Wdr5 – WD repeat-containing protein 5, Mus musculus [P61965] (entries 1 to 171 of 342)

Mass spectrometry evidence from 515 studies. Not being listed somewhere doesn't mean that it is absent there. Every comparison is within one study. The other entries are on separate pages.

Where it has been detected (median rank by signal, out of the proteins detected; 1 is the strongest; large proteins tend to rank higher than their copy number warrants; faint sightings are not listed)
- E0771 cells  rank 460 of 6000 (1 study)
- N9 microglia  rank 560 of 6300 (1 study)
- NSC-34 cells  rank 710 of 6300 (1 study)
- pluripotent stem cells  rank 830 of 7000 (1 study)
- retinal progenitor cells  rank 690 of 4700 (1 study)
- MII oocytes  rank 820 of 5200 (3 studies, 610 to 850)
- late 2-cell embryo  rank 850 of 5200 (2 studies, 720 to 970)
- blood progenitor cells  rank 1100 of 8300 (1 study)
- late 1-cell embryo  rank 870 of 5200 (2 studies, 700 to 1000)
- spinal cord stem cell cultures  rank 840 of 4900 (1 study)
- embryonic stem cells  rank 860 of 4900 (26 studies, middle half 740 to 1000)
- embryo  rank 900 of 5400 (2 studies, 660 to 1100)
- preCFU-E bone marrow progenitors  rank 820 of 4400 (1 study)
- oocytes and preimplantation embryos  rank 640 of 2600 (1 study)
- LSK hematopoietic stem and progenitor cells  rank 490 of 1500 (1 study)
- Th2 cells  rank 1100 of 7200 (2 studies, 580 to 1600)
- preMegE bone marrow progenitors  rank 850 of 4200 (1 study)
- gastruloids  rank 940 of 5000 (1 study)
- bone marrow monocytes  rank 850 of 4100 (1 study)
- blood basophils  rank 820 of 3700 (1 study)
- small cell lung cancer cells  rank 1000 of 5700 (1 study)
- IMG microglial cells  rank 1200 of 7700 (2 studies, 1100 to 1300)
- posterior presomitic mesoderm  rank 1200 of 7400 (1 study)
- activated B cells  rank 1200 of 7800 (2 studies, 1000 to 1500)
- LLC cells  rank 1100 of 5500 (1 study)
- splenic red pulp macrophages  rank 1200 of 6400 (1 study)
- morula  rank 720 of 2400 (4 studies, 430 to 1000)
- bone marrow pro/pre-B cells  rank 940 of 4200 (1 study)
- full-grown oocytes  rank 830 of 3200 (2 studies, 650 to 1000)
- 2-cell embryo  rank 630 of 1800 (2 studies, 620 to 640)
- CD4+ T cells  rank 1200 of 6600 (8 studies, middle half 1100 to 1400)
- muscle stem cells  rank 1200 of 5900 (2 studies, 920 to 1400)
- anterior presomitic mesoderm  rank 1300 of 7500 (1 study)
- spermatogonia  rank 1200 of 5900 (2 studies, 1100 to 1300)
- mini-oocytes  rank 1200 of 6000 (1 study)
- blastocyst  rank 1000 of 4300 (4 studies, 820 to 2400)
- hematopoietic progenitor cells  rank 1300 of 6600 (1 study)
- somites  rank 1400 of 7500 (1 study)
- 1-cell embryo  rank 730 of 2000 (2 studies, 690 to 760)
- oocytes  rank 860 of 2800 (6 studies, 670 to 1400)
- spleen B cells  rank 1300 of 5900 (2 studies, 1200 to 1300)
- germinal vesicle oocytes  rank 1000 of 3800 (2 studies, 840 to 1200)
- 4-cell embryo  rank 690 of 1700 (4 studies, 360 to 880)
- spermatocytes  rank 1400 of 7000 (1 study)
- Pfa1 embryonic fibroblasts  rank 730 of 1900 (1 study)
- back skin dermis  rank 740 of 1900 (1 study)
- colon (Mus musculus with Citrobacter rodentium)  rank 1200 of 4700 (1 study)
- metaphase II oocytes  rank 700 of 1600 (1 study)
- 8-cell embryo  rank 750 of 1900 (4 studies, 420 to 960)
- naive CD4+ T cells  rank 970 of 3100 (1 study)
- head  rank 1300 of 5800 (1 study)
- spleen T cells  rank 1000 of 3300 (1 study)
- hepatoma cells  rank 1600 of 8600 (1 study)
- cortical astrocytes  rank 1400 of 6500 (1 study)
- kidney medullary cells  rank 1200 of 4200 (1 study)
- leukemia stem cells  rank 1400 of 6100 (2 studies, 1400 to 1500)
- CD8+ T cells  rank 1500 of 6500 (15 studies, middle half 1200 to 1700)
- marginal zone B cells  rank 1300 of 4900 (1 study)
- splenic marginal zone B cells  rank 1300 of 4900 (1 study)
- MutuDC cells  rank 1500 of 6400 (1 study)
- neural progenitor cells  rank 1300 of 4600 (2 studies, 1200 to 1400)
- AML cells  rank 1400 of 5600 (1 study)
- bone marrow neutrophils  rank 1200 of 4000 (3 studies, 1100 to 1700)
- rod photoreceptors  rank 620 of 1100 (1 study)
- mIMCD-3 cells  rank 1400 of 5100 (2 studies, 940 to 1800)
- BV-2 cells  rank 1500 of 6100 (4 studies, 930 to 1600)
- lineage-negative bone marrow cells  rank 1200 of 4000 (1 study)
- natural killer cells  rank 1300 of 4600 (2 studies, 1200 to 1400)
- cytotoxic T cells  rank 1600 of 6600 (5 studies, 1500 to 1800)
- thymus  rank 1800 of 7800 (3 studies, 1400 to 1800)
- neural retina  rank 1600 of 6200 (2 studies)
- lymph node T cells  rank 1700 of 7000 (1 study)
- T cells  rank 1400 of 5100 (4 studies, 900 to 1500)
- cortical cultures (Mus musculus with Human alphaherpesvirus 1)  rank 1300 of 4100 (1 study)
- inhibitory forebrain neurons  rank 1300 of 3800 (1 study)
- cortical cultures  rank 1300 of 4200 (1 study)
- neural stem cells  rank 1300 of 4000 (3 studies, 1200 to 1500)
- colon crypt stem cells  rank 840 of 1600 (1 study)
- immortalized bone marrow-derived macrophages  rank 1400 of 4400 (5 studies, 1000 to 2200)
- B cells  rank 1600 of 6000 (3 studies, 940 to 2500)
- Ba/F3 cells  rank 1500 of 4900 (3 studies, 1400 to 1700)
- lung fibroblasts  rank 1800 of 7100 (1 study)
- lung neutrophils  rank 1400 of 4000 (2 studies, 950 to 1800)
- cortical thymic epithelial cells  rank 1200 of 2900 (1 study)
- peritoneal macrophages  rank 1800 of 6800 (1 study)
- cortical neurons (Mus musculus with West Nile virus)  rank 1500 of 4800 (1 study)
- osteoclasts  rank 1300 of 3400 (1 study)
- naive CD8+ T cells  rank 1500 of 4700 (2 studies)
- primary myoblasts  rank 1600 of 5000 (2 studies, 1200 to 1900)
- B16-F10 cells  rank 1900 of 7400 (1 study)
- induced regulatory T cells  rank 1400 of 3800 (1 study)
- microglia  rank 1700 of 6000 (9 studies, middle half 1200 to 2000)
- liver endothelial cells  rank 1400 of 4100 (1 study)
- sperm  rank 1200 of 2700 (1 study)
- forebrain excitatory neurons  rank 1500 of 4700 (1 study)
- pancreatic cancer organoids  rank 1600 of 5100 (1 study)
- RAW264.7 cells  rank 1600 of 5300 (3 studies, 1500 to 2500)
- EpH4 cells  rank 960 of 1800 (1 study)
- bone marrow  rank 1600 of 4400 (4 studies, 1300 to 2500)
- ovary  rank 1900 of 6900 (2 studies, 1700 to 2200)
- intestinal organoids  rank 1700 of 5300 (2 studies, 1500 to 1900)
- Neuro-2a cells  rank 1700 of 5200 (4 studies, 980 to 1800)
- ML-1 cells  rank 2000 of 7000 (1 study)
- cardiac outflow tract  rank 1900 of 6200 (1 study)
- pre-B cells  rank 1300 of 3000 (2 studies, 1100 to 1500)
- ear dermis  rank 1100 of 2000 (1 study)
- B16 cells  rank 1800 of 5600 (1 study)
- kidney glomerulus  rank 2300 of 8800 (1 study)
- Hoxb8 progenitor cells  rank 1700 of 4800 (1 study)
- alveolar type 2 cells  rank 1500 of 3700 (1 study)
- Hepa 1-6 cells  rank 1900 of 6100 (2 studies, 1700 to 2200)
- embryonic cerebral cortex  rank 1900 of 6200 (2 studies, 1400 to 2500)
- lung adenocarcinoma cells  rank 1800 of 5500 (1 study)
- muscle satellite cells  rank 1300 of 2700 (1 study)
- Hoxb8-FL cells  rank 1300 of 2600 (1 study)
- neuroblastoma tumor  rank 2200 of 8200 (2 studies, 1700 to 2800)
- colon absorptive progenitor cells  rank 1000 of 1600 (1 study)
- liver sinusoidal endothelial cells  rank 2000 of 6500 (1 study)
- spleen  rank 2000 of 6300 (12 studies, middle half 1700 to 2300)
- hematopoietic stem cells  rank 1800 of 5100 (2 studies, 840 to 2700)
- CGR8 cells  rank 2000 of 6000 (1 study)
- activated splenocytes  rank 1800 of 5000 (1 study)
- MEF cells  rank 1800 of 5100 (1 study)
- cortical projection neurons  rank 970 of 1400 (1 study)
- macrophages  rank 1900 of 5500 (2 studies, 1600 to 2200)
- forebrain  rank 2200 of 7600 (1 study)
- spinal cord neural stem cells  rank 1900 of 5400 (1 study)
- peritoneal mast cells  rank 1800 of 4700 (1 study)
- J774A.1 cells  rank 2000 of 5900 (1 study)
- lung tumor  rank 1800 of 5000 (2 studies, 1400 to 2200)
- lung tumor-derived cells  rank 1100 of 1800 (1 study)
- preosteoclasts  rank 2000 of 5600 (1 study)
- cultured microglia  rank 2200 of 7000 (1 study)
- NCU10K cells  rank 1600 of 3600 (1 study)
- neocortex  rank 1900 of 5100 (1 study)
- synovial fluid cells  rank 1500 of 3100 (1 study)
- embryonic fibroblasts  rank 2100 of 6400 (23 studies, middle half 1700 to 2700)
- LM3 cells  rank 2000 of 5800 (1 study)
- KP-1 cells  rank 1600 of 3600 (1 study)
- thoracic aorta  rank 2400 of 7900 (1 study)
- glomerular endothelial cells  rank 1700 of 4000 (1 study)
- fibroblasts  rank 2200 of 6400 (2 studies, 1900 to 2500)
- pancreatic epithelial cells  rank 2000 of 5400 (1 study)
- pancreatic cancer cells  rank 2300 of 7100 (1 study)
- BMA3.1A7 cells  rank 2100 of 5500 (1 study)
- pancreatic islets  rank 2400 of 7200 (4 studies, 1700 to 3800)
- colon epithelium (Mus musculus with Citrobacter rodentium)  rank 2200 of 6300 (1 study)
- cerebellum  rank 2200 of 6000 (7 studies, 1400 to 4800)
- immortalized macrophages  rank 2000 of 4900 (1 study)
- CLU177 cells  rank 1800 of 4100 (1 study)
- cancer-associated fibroblasts  rank 2100 of 5500 (1 study)
- retina  rank 2000 of 4800 (7 studies, 1400 to 2400)
- peritoneal exudate cells  rank 2000 of 4700 (1 study)
- mesangial cells  rank 1700 of 3500 (1 study)
- γδT17 cells  rank 2300 of 6100 (1 study)
- cardiomyocytes  rank 2200 of 5800 (2 studies, 1700 to 2700)
- iKras PDAC cells  rank 2100 of 5100 (1 study)
- AML12 cells  rank 1900 of 4100 (3 studies, 1200 to 2600)
- bone marrow-derived macrophages  rank 2300 of 6200 (8 studies, middle half 2100 to 2500)
- cortical neurons  rank 2200 of 5800 (6 studies, 1300 to 4800)
- Th17 cells  rank 2000 of 4600 (2 studies, 1700 to 2300)
- dorsal root ganglion macrophages  rank 1300 of 1900 (1 study)
- blood myeloid cells  rank 2300 of 6000 (1 study)
- RAW264.7 cells (Mus musculus with Streptococcus suis)  rank 1600 of 2800 (1 study)
- primary neurons  rank 2800 of 9200 (1 study)
- embryo head  rank 2600 of 7400 (1 study)
- Hoxb8-derived neutrophils  rank 1900 of 3900 (1 study)
- tail tendon  rank 1400 of 2300 (1 study)
- skin  rank 2200 of 5400 (2 studies, 1700 to 2700)
- C2C12 cells  rank 2300 of 6100 (2 studies, 2100 to 2600)
- astrocytes  rank 2500 of 6800 (2 studies, 2000 to 2900)